Title: KIF15 Kinesin family member 15, Bos taurus [E1BC41]

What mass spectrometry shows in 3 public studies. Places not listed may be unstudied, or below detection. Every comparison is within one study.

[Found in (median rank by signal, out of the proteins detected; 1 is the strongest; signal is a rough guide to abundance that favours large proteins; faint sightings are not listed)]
- blastocyst	rank 820 of 2000 (1 study)

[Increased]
- pools of 4 in vivo-developed embryos from Holstein donor cows; blastocyst vs 8-12 cell stage: quantified only in blastocyst (n=4)

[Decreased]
- primary bovine myoblast lines derived from skeletal muscle and expanded in culture; conventional differentiation medium vs undifferentiated myoblasts in myoblast medium: 1.7x (n=2)